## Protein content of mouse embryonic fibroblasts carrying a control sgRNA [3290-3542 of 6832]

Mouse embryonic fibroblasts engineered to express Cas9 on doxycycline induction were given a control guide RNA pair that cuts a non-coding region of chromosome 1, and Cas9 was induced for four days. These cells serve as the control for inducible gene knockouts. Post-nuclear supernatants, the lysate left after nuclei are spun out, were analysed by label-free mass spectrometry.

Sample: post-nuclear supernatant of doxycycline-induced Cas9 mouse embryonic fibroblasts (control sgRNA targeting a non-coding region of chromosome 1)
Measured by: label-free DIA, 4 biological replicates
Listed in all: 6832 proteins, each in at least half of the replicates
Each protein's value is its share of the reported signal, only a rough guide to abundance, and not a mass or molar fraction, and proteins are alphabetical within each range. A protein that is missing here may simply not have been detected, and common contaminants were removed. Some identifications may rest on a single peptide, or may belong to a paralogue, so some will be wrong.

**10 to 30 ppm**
Alanyl-tRNA editing protein Aarsd1 (Aarsd1) [Q3THG9]; Arf-GAP with coiled-coil, ANK repeat and PH domain-containing protein 2 (Acap2) [Q6ZQK5]; Acyl-coenzyme A thioesterase 8 (Acot8) [P58137]; Lysosomal acid phosphatase (Acp2) [P24638]; Adhesion G protein-coupled receptor L2 (Adgrl2) [Q8JZZ7]; 1-acyl-sn-glycerol-3-phosphate acyltransferase gamma (Agpat3) [Q9D517]; Axin interactor, dorsalization-associated protein (Aida) [Q8C4Q6]; A-kinase anchor protein 17A (Akap17a) [A0AAA9WW07]; Aflatoxin B1 aldehyde reductase member 2 (Akr7a2) [Q8CG76]; RNA demethylase ALKBH5 (Alkbh5) [Q3TSG4]; AT-rich interactive domain-containing protein 2 (Arid2) [E9Q7E2]; Arylsulfatase B (Arsb) [P50429]; Arf-GAP with SH3 domain, ANK repeat and PH domain-containing protein 1 (Asap1) [Q9QWY8]; V-type proton ATPase subunit G 1 (Atp6v1g1) [Q9CR51]; Bromodomain adjacent to zinc finger domain protein 1A (Baz1a) [O88379]; 3-oxoacyl-[acyl-carrier-protein] reductase (Cbr4) [Q91VT4]; Coiled-coil domain-containing protein 167 (Ccdc167) [Q9D162]; G2/mitotic-specific cyclin-B1 (Ccnb1) [P24860]; Leukocyte surface antigen CD47 (Cd47) [Q61735]; Cell division cycle protein 20 homolog (Cdc20) [Q9JJ66]; Cyclin-dependent kinase 19 (Cdk19) [Q8BWD8]; Centromere-associated protein E (Cenpe) [Q6RT24]; DNA helicase (Chd3) [B1AR17]; Charged multivesicular body protein 7 (Chmp7) [Q8R1T1].
Chromosome transmission fidelity protein 18 homolog (Chtf18) [Q8BIW9]; Cap-specific mRNA (nucleoside-2'-O-)-methyltransferase 1 (Cmtr1) [Q9DBC3]; Coatomer subunit zeta-2 (Copz2) [Q9JHH9]; Carboxypeptidase E (Cpe) [Q00493]; Crooked neck-like protein 1 (Crnkl1) [P63154]; Crystallin beta-gamma domain containing 1 (Crybg1) [A0A0G2JG52]; Cysteine sulfinic acid decarboxylase (Csad) [Q9DBE0]; Cleavage stimulation factor subunit 1 (Cstf1) [Q99LC2]; CST complex subunit CTC1 (Ctc1) [Q5SUQ9]; CTTNBP2 N-terminal-like protein (Cttnbp2nl) [Q99LJ0]; Death-associated protein 1 (Dap) [Q91XC8]; mRNA-decapping enzyme 1A (Dcp1a) [Q91YD3]; DCN1-like protein 5 (Dcun1d5) [Q9CXV9]; Putative hydrolase DDAH2 (Ddah2) [Q99LD8]; Probable ATP-dependent RNA helicase DDX28 (Ddx28) [Q9CWT6]; Probable ATP-dependent RNA helicase DDX49 (Ddx49) [Q4FZF3]; Protein diaphanous homolog 1 (Diaph1) [O08808]; Deoxyhypusine hydroxylase (Dohh) [Q99LN9]; Dipeptidyl peptidase 9 (Dpp9) [Q8BVG4]; Protein C-mannosyl-transferase DPY19L1 (Dpy19l1) [A6X919]; Dual specificity protein phosphatase 14 (Dusp14) [Q9JLY7]; Segment polarity protein dishevelled homolog DVL-2 (Dvl2) [Q60838]; Transcription factor E2F4 (E2f4) [Q8R0K9]; Delta(3,5)-Delta(2,4)-dienoyl-CoA isomerase, mitochondrial (Ech1) [O35459].
Evolutionarily conserved signaling intermediate in Toll pathway, mitochondrial (Ecsit) [Q9QZH6]; Polycomb protein EED (Eed) [Q921E6]; Egl nine homolog 1 (Egln1) [Q91YE3]; Etoposide-induced protein 2.4 (Ei24) [Q61070]; EMILIN-1 (Emilin1) [Q99K41]; Enolase-phosphatase E1 (Enoph1) [Q8BGB7]; Ephrin type-B receptor 2 (Ephb2) [P54763]; Epidermal growth factor receptor kinase substrate 8-like protein 2 (Eps8l2) [Q99K30]; Ergosterol biosynthetic protein 28 homolog (Erg28) [Q9ERY9]; Exocyst complex component 2 (Exoc2) [Q9D4H1]; Exocyst complex component 5 (Exoc5) [Q3TPX4]; Exocyst complex component 8 (Exoc8) [Q6PGF7]; Exosome complex component CSL4 (Exosc1) [Q9DAA6]; Exostosin-2 (Ext2) [P70428]; F-box only protein 22 (Fbxo22) [Q78JE5]; Folliculin (Flcn) [Q8QZS3]; Fos-related antigen 2 (Fosl2) [P47930]; FRY like transcription coactivator (Fryl) [F8VQ05]; Large ribosomal subunit protein mL64 (Gadd45gip1) [Q9CR59]; Polypeptide N-acetylgalactosaminyltransferase 1 (Galnt1) [O08912]; Golgi-associated kinase 1B (Gask1b) [Q3UPI1]; Glutamine amidotransferase-like class 1 domain-containing protein 1 (Gatd1) [Q8BFQ8]; DNA replication complex GINS protein SLD5 (Gins4) [Q99LZ3]; Glucosamine 6-phosphate N-acetyltransferase (Gnpnat1) [Q9JK38].
Golgin subfamily A member 3 (Golga3) [P55937]; Golgin subfamily A member 5 (Golga5) [Q9QYE6]; Golgi integral membrane protein 4 (Golim4) [Q8BXA1]; Retinoic acid-induced protein 3 (Gprc5a) [Q8BHL4]; Progranulin (Grn) [P28798]; General transcription factor 3C polypeptide 5 (Gtf3c5) [Q8R2T8]; G2 and S phase-expressed protein 1 (Gtse1) [Q8R080]; HAUS augmin-like complex subunit 3 (Haus3) [Q8QZX2]; HAUS augmin-like complex subunit 4 (Haus4) [Q8BFT2]; HAUS augmin-like complex, subunit 6 (Haus6) [Q6NV99]; HAUS augmin-like complex subunit 8 (Haus8) [Q99L00]; Haloacid dehalogenase-like hydrolase domain-containing protein 2 (Hdhd2) [Q3UGR5]; 3'-5' exoribonuclease HELZ2 (Helz2) [E9QAM5]; Porphobilinogen deaminase (Hmbs) [P22907]; Heat shock protein beta-1 (Hspb1) [P14602]; 17S U2 SnRNP complex component HTATSF1 (Htatsf1) [Q8BGC0]; Intraflagellar transport protein 172 homolog (Ift172) [Q6VH22]; Immunoglobulin-binding protein 1 (Igbp1) [Q61249]; Integrator complex subunit 13 (IntS13) [Q8QZV7]; Integrator complex subunit 6 (Ints6) [Q6PCM2]; Integrator complex subunit 8 (Ints8) [Q80V86]; Probable E3 ubiquitin-protein ligase IRF2BPL (Irf2bpl) [Q8K3X4]; Interferon regulatory factor 3 (Irf3) [P70671]; Insulin receptor substrate 2 (Irs2) [P81122].
Integrin alpha-7 (Itga7) [Q61738]; Integrin beta-5 (Itgb5) [O70309]; Intersectin-2 (Itsn2) [Q9Z0R6]; Transcription factor JunB (Junb) [P09450]; Lysine-specific demethylase 4A (Kdm4a) [Q8BW72]; Kinesin-like protein KIF20A (Kif20a) [P97329]; Kinesin-like protein KIF20B (Kif20b) [Q80WE4]; Importin subunit alpha-5 (Kpna1) [Q60960]; Laminin subunit alpha-5 (Lama5) [Q61001]; Laminin subunit beta-1 (Lamb1) [P02469]; Serine/threonine-protein kinase LATS1 (Lats1) [Q8BYR2]; RNA polymerase-associated protein LEO1 (Leo1) [Q5XJE5]; Protein LLP homolog (Llph) [Q9D945]; Leucine-rich repeat and WD repeat-containing protein 1 (LRWD1) [Q8BUI3]; Protein LSM14 homolog B (Lsm14b) [Q8CGC4]; Acyl-protein thioesterase 1 (Lypla1) [P97823]; Membrane-associated guanylate kinase, WW and PDZ domain-containing protein 3 (Magi3) [Q9EQJ9]; Endoplasmic reticulum mannosyl-oligosaccharide 1,2-alpha-mannosidase (Man1b1) [A2AJ15]; Mitochondrial antiviral-signaling protein (Mavs) [Q8VCF0]; Malonyl-CoA-acyl carrier protein transacylase, mitochondrial (Mcat) [Q8R3F5]; Mapk-regulated corepressor-interacting protein 1 (Mcrip1) [Q3UGS4]; Chromatin modification-related protein MEAF6 (Meaf6) [Q2VPQ9]; Mediator of RNA polymerase II transcription subunit 17 (Med17) [Q8VCD5]; Mediator of RNA polymerase II transcription subunit 20 (Med20) [Q9R0X0].
Mediator of RNA polymerase II transcription subunit 23 (Med23) [Q80YQ2]; Melanoma inhibitory activity protein 2 (Mia2) [Q91ZV0]; Corrinoid adenosyltransferase MMAB (Mmab) [Q9D273]; Mortality factor 4-like protein 1 (Morf4l1) [P60762]; Myelin protein P0 (Mpz) [P27573]; Large ribosomal subunit protein mL49 (Mrpl49) [Q9CQ40]; Large ribosomal subunit protein mL50 (Mrpl50) [Q8VDT9]; Myocardin-related transcription factor A (Mrtfa) [Q8K4J6]; Translation initiation factor IF-2, mitochondrial (Mtif2) [Q91YJ5]; Multivesicular body subunit 12A (Mvb12a) [Q78HU3]; N-acetyl-D-glucosamine kinase (Nagk) [Q9QZ08]; Condensin-2 complex subunit G2 (Ncapg2) [Q6DFV1]; Neuronal calcium sensor 1 (Ncs1) [Q8BNY6]; Kinetochore protein NDC80 homolog (Ndc80) [Q9D0F1]; Complex I intermediate-associated protein 30, mitochondrial (Ndufaf1) [Q9CWX2]; NADH dehydrogenase [ubiquinone] iron-sulfur protein 6, mitochondrial (Ndufs6) [P52503]; E3 ubiquitin-protein ligase NEDD4-like (Nedd4l) [Q8CFI0]; Negative elongation factor E (Nelfe) [P19426]; 60S ribosome subunit biogenesis protein NIP7 homolog (Nip7) [Q9CXK8]; Notchless protein homolog 1 (Nle1) [Q8VEJ4]; Nucleolar protein 12 (Nol12) [Q8BG17]; Nitric oxide synthase-interacting protein (Nosip) [Q9D6T0]; Probable aminopeptidase NPEPL1 (Npepl1) [Q6NSR8]; Ribosyldihydronicotinamide dehydrogenase [quinone] (Nqo2) [Q9JI75].
Glucocorticoid receptor (Nr3c1) [P06537]; 7-methylguanosine phosphate-specific 5'-nucleotidase (Nt5c3b) [Q3UFY7]; ADP-ribose pyrophosphatase, mitochondrial (Nudt9) [Q8BVU5]; Oxysterol-binding protein-related protein 8 (Osbpl8) [B9EJ86]; Esterase OVCA2 (Ovca2) [Q9D7E3]; Phosphofurin acidic cluster sorting protein 1 (Pacs1) [Q8K212]; Protein PALS2 (Pals2) [Q9JLB0]; Bifunctional 3'-phosphoadenosine 5'-phosphosulfate synthase 2 (Papss2) [O88428]; Protein mono-ADP-ribosyltransferase PARP4 (Parp4) [E9PYK3]; PAX-interacting protein 1 (Paxip1) [Q6NZQ4]; Pre-mRNA cleavage complex 2 protein Pcf11 (Pcf11) [G3X9Z4]; PCI domain-containing protein 2 (Pcid2) [Q8BFV2]; Pericentriolar material 1 protein (Pcm1) [Q9R0L6]; Protein RRP5 homolog (Pdcd11) [Q6NS46]; [Pyruvate dehydrogenase (acetyl-transferring)] kinase isozyme 3, mitochondrial (Pdk3) [Q922H2]; PDZ and LIM domain protein 2 (Pdlim2) [Q8R1G6]; 3-phosphoinositide-dependent protein kinase 1 (Pdpk1) [Q9Z2A0]; PDZ domain-containing protein 8 (Pdzd8) [B9EJ80]; Peroxisomal targeting signal 1 receptor (Pex5) [O09012]; Phosphatidylinositol 4-phosphate 3-kinase C2 domain-containing subunit alpha (Pik3c2a) [Q61194]; PIN2/TERF1-interacting telomerase inhibitor 1 (Pinx1) [Q9CZX5]; Phosphatidylinositol 5-phosphate 4-kinase type-2 beta (Pip4k2b) [Q80XI4]; Phosphatidylinositol 5-phosphate 4-kinase type-2 gamma (Pip4k2c) [Q91XU3]; DNA polymerase beta (Polb) [Q8K409].
DNA-directed RNA polymerase I subunit RPA12 (Polr1h) [Q791N7]; DNA-directed RNA polymerases I, II, and III subunit RPABC5 (Polr2l) [P62876]; Ppfia1 protein (Ppfia1) [B2RXQ2]; Protoporphyrinogen oxidase (Ppox) [P51175]; Serine/threonine-protein phosphatase 2A catalytic subunit alpha isoform (Ppp2ca) [P63330]; Peptidylprolyl isomerase domain and WD repeat-containing protein 1 (Ppwd1) [Q8CEC6]; Interferon-inducible double-stranded RNA-dependent protein kinase activator A (Prkra) [Q9WTX2]; Protein PRRC1 (Prrc1) [Q3UPH1]; Protein prenyltransferase alpha subunit repeat containing 1 (Ptar1) [A0A494B9V8]; Prostaglandin E synthase 2 (Ptges2) [Q8BWM0]; E3 ubiquitin-protein ligase RAD18 (Rad18) [Q9QXK2]; Ran-binding protein 9 (Ranbp9) [P69566]; Probable arginine--tRNA ligase, mitochondrial (Rars2) [Q3U186]; Ras association domain-containing protein 1 (Rassf1) [Q99MK9]; Putative ribosome-binding factor A, mitochondrial (Rbfa) [Q6P3B9]; Rho family-interacting cell polarization regulator 2 (Ripor2) [Q80U16]; RNA-binding protein Ro60 (RO60) [O08848]; Replication protein A 14 kDa subunit (Rpa3) [Q9CQ71]; Regulation of nuclear pre-mRNA domain-containing protein 2 (Rprd2) [Q6NXI6]; Ribosome biogenesis regulatory protein homolog (Rrs1) [Q9CYH6]; Serine/Arginine-related protein 53 (Rsrc1) [Q9DBU6]; Spindle assembly abnormal protein 6 homolog (Sass6) [Q80UK7]; Sec1 family domain-containing protein 2 (Scfd2) [Q8BTY8]; 45 kDa calcium-binding protein (Sdf4) [Q61112].
Nucleoporin SEH1 (Seh1l) [Q8R2U0]; Sentrin-specific protease 3 (Senp3) [Q9EP97]; Septin-10 (Septin10) [Q8C650]; Small EDRK-rich factor 2 (Serf2) [P84102]; Solute carrier family 15 member 4 (Slc15a4) [Q91W98]; Peroxisomal membrane protein PMP34 (Slc25a17) [O70579]; Long-chain fatty acid transport protein 4 (Slc27a4) [Q91VE0]; Zinc transporter ZIP10 (Slc39a10) [Q6P5F6]; Choline transporter-like protein 1 (Slc44a1) [Q6X893]; Sodium bicarbonate cotransporter 3 (Slc4a7) [Q8BTY2]; Y+L amino acid transporter 2 (Slc7a6) [Q8BGK6]; Schlafen family member 9 (Slfn9) [B1ARD6]; Sarcolemmal membrane-associated protein (Slmap) [Q3URD3]; Mothers against decapentaplegic homolog 5 (Smad5) [P97454]; SWI/SNF-related matrix-associated actin-dependent regulator of chromatin subfamily D member 1 (Smarcd1) [Q61466]; Sphingomyelin phosphodiesterase 2 (Smpd2) [O70572]; Protein-lysine N-trimethyltransferase SMYD5 (Smyd5) [Q3TYX3]; Squalene monooxygenase (Sqle) [P52019]; Signal transducing adapter molecule 1 (Stam) [P70297]; Signal transducer and activator of transcription 5A (Stat5a) [P42230]; Syntaxin-18 (Stx18) [Q8VDS8]; Surfeit locus protein 1 (Surf1) [P09925]; Surfeit locus protein 6 (Surf6) [P70279]; TBC1 domain family member 8B (Tbc1d8b) [A3KGB4].
G/T mismatch-specific thymine DNA glycosylase (Tdg) [P56581]; Tudor domain-containing protein 3 (Tdrd3) [Q91W18]; Transcriptional enhancer factor TEF-1 (Tead1) [P30051]; Testis-expressed protein 264 homolog (Tex264) [E9Q137]; THAP domain-containing protein 11 (Thap11) [Q9JJD0]; Metalloproteinase inhibitor 1 (Timp1) [P12032]; Complex I assembly factor TMEM126B, mitochondrial (Tmem126b) [Q9D1R1]; Transmembrane protein 131 (Tmem131) [O70472]; Transmembrane protein 245 (Tmem245) [B1AZA5]; TOM1-like protein 2 (Tom1l2) [Q5SRX1]; Trophoblast glycoprotein (Tpbg) [Q9Z0L0]; Trafficking protein particle complex subunit 1 (Trappc1) [Q5NCF2]; Trafficking protein particle complex subunit 2-like protein (Trappc2l) [Q9JME7]; Trafficking protein particle complex subunit 4 (Trappc4) [Q9ES56]; E3 ubiquitin/ISG15 ligase TRIM25 (Trim25) [Q61510]; tRNA (guanine(27)-N(2))-dimethyltransferase (Trmt1l) [A2RSY6]; Transcription termination factor 2 (Ttf2) [Q5NC05]; Tubulin beta-3 chain (Tubb3) [Q9ERD7]; Ubiquitin-like modifier-activating enzyme 5 (Uba5) [Q8VE47]; Ubiquitin-conjugating enzyme E2 E1 (Ube2e1) [P52482]; Ubiquitin-conjugating enzyme E2 H (Ube2h) [P62257]; Ubiquitin-conjugating enzyme E2 J1 (Ube2j1) [Q9JJZ4]; Ubiquitin-like protein 5 (Ubl5) [Q9EPV8]; Ubiquitin-conjugating enzyme E2 variant 3 (Uevld) [Q3U1V6].
UPF3 regulator of nonsense transcripts homolog B (yeast) (Upf3b) [Q3ULL6]; Ubiquitin carboxyl-terminal hydrolase 3 (Usp3) [Q91W36]; Ubiquitin carboxyl-terminal hydrolase 48 (Usp48) [Q3V0C5]; Vitamin K epoxide reductase complex subunit 1 (Vkorc1) [Q9CRC0]; Vacuolar protein sorting-associated protein 16 homolog (Vps16) [Q920Q4]; Vacuolar protein sorting-associated protein 51 homolog (Vps51) [Q3UVL4]; Vacuolar protein sorting-associated protein 52 homolog (Vps52) [Q8C754]; WW domain-binding protein 4 (Wbp4) [Q61048]; Xaa-Pro aminopeptidase 3 (Xpnpep3) [B7ZMP1]; YEATS domain-containing protein 4 (Yeats4) [Q9CR11]; YLP motif-containing protein 1 (Ylpm1) [Q9R0I7]; Zinc finger CCCH domain-containing protein 11A (Zc3h11a) [Q6NZF1]; E3 ubiquitin-protein ligase ZNF598 (Znf598) [Q80YR4].